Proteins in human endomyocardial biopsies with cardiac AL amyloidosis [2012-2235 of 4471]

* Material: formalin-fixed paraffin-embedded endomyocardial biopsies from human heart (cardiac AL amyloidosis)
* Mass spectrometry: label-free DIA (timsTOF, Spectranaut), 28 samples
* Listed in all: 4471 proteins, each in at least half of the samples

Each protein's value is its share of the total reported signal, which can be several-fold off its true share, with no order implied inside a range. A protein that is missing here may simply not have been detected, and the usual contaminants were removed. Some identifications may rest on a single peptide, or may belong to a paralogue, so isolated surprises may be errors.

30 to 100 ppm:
* AARSD1 (Alanyl-tRNA editing protein Aarsd1)
* ABLIM3 (Actin-binding LIM protein 3)
* ABR (Active breakpoint cluster region-related protein)
* ACAD11 (Acyl-CoA dehydrogenase family member 11)
* ACOT8 (Acyl-coenzyme A thioesterase 8)
* ACSS3 (Acyl-CoA synthetase short-chain family member 3, mitochondrial)
* ADH1B (All-trans-retinol dehydrogenase [NAD(+)] ADH1B)
* AGPAT2 (1-acyl-sn-glycerol-3-phosphate acyltransferase beta)
* AHCYL2 (Adenosylhomocysteinase 3)
* ANP32A (Acidic leucine-rich nuclear phosphoprotein 32 family member A)
* ANP32E (Acidic leucine-rich nuclear phosphoprotein 32 family member E)
* AP2A2 (AP-2 complex subunit alpha-2)
* ARF5 (ADP-ribosylation factor 5)
* ARG1 (Arginase-1)
* ARHGAP17 (Rho GTPase-activating protein 17)
* ARHGEF6 (Rho guanine nucleotide exchange factor 6)
* ARMC1 (Armadillo repeat-containing protein 1)
* ARMC10 (Armadillo repeat-containing protein 10)
* ARPP19 (cAMP-regulated phosphoprotein 19)
* ARVCF (Splicing regulator ARVCF)
* ATP5MJ (ATP synthase F(0) complex subunit j, mitochondrial)
* ATP6V0D1 (V-type proton ATPase subunit d 1)
* BAX (Apoptosis regulator BAX)
* BUB3 (Mitotic checkpoint protein BUB3)
* C17orf58 (UPF0450 protein C17orf58)
* CAPG (Macrophage-capping protein)
* CBX3 (Chromobox protein homolog 3)
* CCDC18 (Coiled-coil domain-containing protein 18)
* CCNY (Cyclin-Y)
* CD9 (CD9 antigen)
* CFHR2 (Complement factor H-related protein 2)
* CHMP2A (Charged multivesicular body protein 2a)
* CHMP3 (Charged multivesicular body protein 3)
* CLGN (Calmegin)
* CLUH (Clustered mitochondria protein homolog)
* COA4 (Cytochrome c oxidase assembly factor 4 homolog, mitochondrial)
* COL16A1 (Collagen alpha-1(XVI) chain)
* COL6A6 (Collagen alpha-6(VI) chain)
* COL8A2 (Collagen alpha-2(VIII) chain)
* COLGALT1 (Procollagen galactosyltransferase 1)
* COMTD1 (Catechol O-methyltransferase domain-containing protein 1)
* COPS2 (COP9 signalosome complex subunit 2)
* COPS8 (COP9 signalosome complex subunit 8)
* COPZ1 (Coatomer subunit zeta-1)
* CORO6 (Coronin-6)
* CPT1A (Carnitine O-palmitoyltransferase 1, liver isoform)
* CST3 (Cystatin-C)
* CUL4A (Cullin-4A)
* CYGB (Cytoglobin)
* DAND5 (DAN domain family member 5)
* DDRGK1 (DDRGK domain-containing protein 1)
* DDX17 (Probable ATP-dependent RNA helicase DDX17)
* DGUOK (Deoxyguanosine kinase, mitochondrial)
* DNAJC7 (DnaJ homolog subfamily C member 7)
* DR1 (Protein Dr1)
* DTYMK (Thymidylate kinase)
* EBI3 (Interleukin-27 subunit beta)
* ECSIT (Evolutionarily conserved signaling intermediate in Toll pathway, mitochondrial)
* EFHD2 (EF-hand domain-containing protein D2)
* EIF1AX (Eukaryotic translation initiation factor 1A, X-chromosomal)
* EIF1B (Eukaryotic translation initiation factor 1b)
* EIF2S2 (Eukaryotic translation initiation factor 2 subunit 2)
* EIF3B (Eukaryotic translation initiation factor 3 subunit B)
* EIF3E (Eukaryotic translation initiation factor 3 subunit E)
* EIF3F (Eukaryotic translation initiation factor 3 subunit F)
* EIF3I (Eukaryotic translation initiation factor 3 subunit I)
* EIF3J (Eukaryotic translation initiation factor 3 subunit J)
* EIF4G1 (Eukaryotic translation initiation factor 4 gamma 1)
* ENDOD1 (Endonuclease domain-containing 1 protein)
* ENPP4 (Bis(5'-adenosyl)-triphosphatase ENPP4)
* EPM2AIP1 (EPM2A-interacting protein 1)
* ERMP1 (Endoplasmic reticulum metallopeptidase 1)
* ESR2 (Estrogen receptor beta)
* ETFRF1 (Electron transfer flavoprotein regulatory factor 1)
* EXOC1 (Exocyst complex component 1)
* FAM120A (Constitutive coactivator of PPAR-gamma-like protein 1)
* FAM98A (Protein FAM98A)
* FAM98B (Protein FAM98B)
* FERMT3 (Fermitin family homolog 3)
* FKBP8 (Peptidyl-prolyl cis-trans isomerase FKBP8)
* FNDC1 (Fibronectin type III domain-containing protein 1)
* FUNDC1 (FUN14 domain-containing protein 1)
* FXN (Frataxin, mitochondrial)
* G3BP1 (Ras GTPase-activating protein-binding protein 1)
* GALM (Galactose mutarotase)
* GALNT16 (Polypeptide N-acetylgalactosaminyltransferase 16)
* GART (Trifunctional purine biosynthetic protein adenosine-3)
* GGCT (Gamma-glutamylcyclotransferase)
* GLIPR2 (Golgi-associated plant pathogenesis-related protein 1)
* GMFB (Glia maturation factor beta)
* GNAI1 (Guanine nucleotide-binding protein G(i) subunit alpha-1)
* GNG2 (Guanine nucleotide-binding protein G(I)/G(S)/G(O) subunit gamma-2)
* GNG7 (Guanine nucleotide-binding protein G(I)/G(S)/G(O) subunit gamma-7)
* GPAT4 (Glycerol-3-phosphate acyltransferase 4)
* HAX1 (HCLS1-associated protein X-1)
* HCCS (Holocytochrome c-type synthase)
* HEXA (Beta-hexosaminidase subunit alpha)
* HEXB (Beta-hexosaminidase subunit beta)
* HLA-B (HLA class I histocompatibility antigen, B alpha chain)
* HMGB2 (High mobility group protein B2)
* HMGN2 (Non-histone chromosomal protein HMG-17)
* HOMER1 (Homer protein homolog 1)
* HPRT1 (Hypoxanthine-guanine phosphoribosyltransferase)
* IDE (Insulin-degrading enzyme)
* IGFBP3 (Insulin-like growth factor-binding protein 3)
* IGKV1D-33/IGKV1-33 (Immunoglobulin kappa variable 1D-33)
* ITGA3 (Integrin alpha-3)
* ITGB1BP2 (Integrin beta-1-binding protein 2)
* ITSN2 (Intersectin-2)
* JPT2 (Jupiter microtubule associated homolog 2)
* KANK3 (KN motif and ankyrin repeat domain-containing protein 3)
* LARS1 (Leucine--tRNA ligase, cytoplasmic)
* LEFTY2 (Left-right determination factor 2)
* LGMN (Legumain)
* LRPAP1 (Alpha-2-macroglobulin receptor-associated protein)
* LRRC32 (Transforming growth factor beta activator LRRC32)
* LZIC (Protein LZIC)
* MAGT1 (Dolichyl-diphosphooligosaccharide--protein glycosyltransferase subunit MAGT1)
* MANF (Mesencephalic astrocyte-derived neurotrophic factor)
* MAPK1IP1L (MAPK-interacting and spindle-stabilizing protein-like)
* MAPRE3 (Microtubule-associated protein RP/EB family member 3)
* ME1 (NADP-dependent malic enzyme)
* MEMO1 (Protein MEMO1)
* MGLL (Monoglyceride lipase)
* MOB1B/MOB1A (MOB kinase activator 1B)
* MRC2 (C-type mannose receptor 2)
* MRPL50 (Large ribosomal subunit protein mL50)
* MRPS15 (Small ribosomal subunit protein uS15m)
* MRPS31 (Small ribosomal subunit protein mS31)
* MTFR1L (Mitochondrial fission regulator 1-like)
* MTHFS (5-formyltetrahydrofolate cyclo-ligase)
* MTPN (Myotrophin)
* MYO1B (Unconventional myosin-Ib)
* NAA25 (N-alpha-acetyltransferase 25, NatB auxiliary subunit)
* NAE1 (NEDD8-activating enzyme E1 regulatory subunit)
* NCKAP1 (Nck-associated protein 1)
* NDNF (Protein NDNF)
* NDUFAF1 (Complex I intermediate-associated protein 30, mitochondrial)
* NEK9 (Serine/threonine-protein kinase Nek9)
* NOP56 (Nucleolar protein 56)
* NPC2 (NPC intracellular cholesterol transporter 2)
* NPTN (Neuroplastin)
* NQO2 (Ribosyldihydronicotinamide dehydrogenase [quinone])
* NTN1 (Netrin-1)
* NUDC (Nuclear migration protein nudC)
* NUDT21 (Cleavage and polyadenylation specificity factor subunit 5)
* OBSL1 (Obscurin-like protein 1)
* ORM2 (Alpha-1-acid glycoprotein 2)
* OSTF1 (Osteoclast-stimulating factor 1)
* PCSK6 (Proprotein convertase subtilisin/kexin type 6)
* PCYT1A (Choline-phosphate cytidylyltransferase A)
* PDCD5 (Programmed cell death protein 5)
* PDE12 (2',5'-phosphodiesterase 12)
* PDIA4 (Protein disulfide-isomerase A4)
* PDK4 ([Pyruvate dehydrogenase (acetyl-transferring)] kinase isozyme 4, mitochondrial)
* PDP1 ([Pyruvate dehydrogenase [acetyl-transferring]]-phosphatase 1, mitochondrial)
* PECAM1 (Platelet endothelial cell adhesion molecule)
* PFDN4 (Prefoldin subunit 4)
* PFN2 (Profilin-2)
* PHKB (Phosphorylase b kinase regulatory subunit beta)
* PHLDB1 (Pleckstrin homology-like domain family B member 1)
* PHYHIP (Phytanoyl-CoA hydroxylase-interacting protein)
* PLEKHA2 (Pleckstrin homology domain-containing family A member 2)
* PNP (Purine nucleoside phosphorylase)
* POLDIP2 (Polymerase delta-interacting protein 2)
* PPM1K (Protein phosphatase Mn(2+)-dependent 1K)
* PPP1R13L (RelA-associated inhibitor)
* PPP2R5A (Serine/threonine-protein phosphatase 2A 56 kDa regulatory subunit alpha isoform)
* PREB (Guanine nucleotide-exchange factor SEC12)
* PRKG1 (cGMP-dependent protein kinase 1)
* PRMT5 (Protein arginine N-methyltransferase 5)
* PROCR (Endothelial protein C receptor)
* PROS1 (Vitamin K-dependent protein S)
* PRRC1 (Protein PRRC1)
* PSMB3 (Proteasome subunit beta type-3)
* PSMD14 (26S proteasome non-ATPase regulatory subunit 14)
* PSMD5 (26S proteasome non-ATPase regulatory subunit 5)
* PSMD7 (26S proteasome non-ATPase regulatory subunit 7)
* PTPN11 (Tyrosine-protein phosphatase non-receptor type 11)
* PUF60 (Poly(U)-binding-splicing factor PUF60)
* Q6ZSR9 (Uncharacterized protein FLJ45252)
* RANBP1 (Ran-specific GTPase-activating protein)
* RBPMS (RNA-binding protein with multiple splicing)
* RNF123 (E3 ubiquitin-protein ligase RNF123)
* ROCK2 (Rho-associated protein kinase 2)
* RPL3 (Large ribosomal subunit protein uL3)
* RPL37A (Large ribosomal subunit protein eL43)
* RPS29 (Small ribosomal subunit protein uS14)
* SARS2 (Serine--tRNA ligase, mitochondrial)
* SCFD1 (Sec1 family domain-containing protein 1)
* SEC13 (Protein SEC13 homolog)
* SELENOW (Selenoprotein W)
* SEPTIN8 (Septin-8)
* SERINC5 (Serine incorporator 5)
* SERPINA5 (Plasma serine protease inhibitor)
* SERPINB9 (Serpin B9)
* SLC16A7 (Monocarboxylate transporter 2)
* SLC30A9 (Proton-coupled zinc antiporter SLC30A9, mitochondrial)
* SLC4A3 (Anion exchange protein 3)
* SLK (STE20-like serine/threonine-protein kinase)
* SMOC1 (SPARC-related modular calcium-binding protein 1)
* SNX17 (Sorting nexin-17)
* SNX5 (Sorting nexin-5)
* SRPRB (Signal recognition particle receptor subunit beta)
* ST3GAL6 (Type 2 lactosamine alpha-2,3-sialyltransferase)
* STK10 (Serine/threonine-protein kinase 10)
* STRAP (Serine-threonine kinase receptor-associated protein)
* TACO1 (Translational activator of cytochrome c oxidase 1)
* TLCD4 (TLC domain-containing protein 4)
* TM9SF2 (Transmembrane 9 superfamily member 2)
* TMED4 (Transmembrane emp24 domain-containing protein 4)
* TPR (Nucleoprotein TPR)
* TPT1 (Translationally-controlled tumor protein)
* TRIOBP (TRIO and F-actin-binding protein)
* TWF2 (Twinfilin-2)
* TXN2 (Thioredoxin, mitochondrial)
* UBE2I (SUMO-conjugating enzyme UBC9)
* UBE3A (Ubiquitin-protein ligase E3A)
* UCHL1 (Ubiquitin carboxyl-terminal hydrolase isozyme L1)
* VKORC1 (Vitamin K epoxide reductase complex subunit 1)
* VPS28 (Vacuolar protein sorting-associated protein 28 homolog)
* VPS36 (Vacuolar protein-sorting-associated protein 36)
* WDR77 (Methylosome protein WDR77)
* YARS2 (Tyrosine--tRNA ligase, mitochondrial)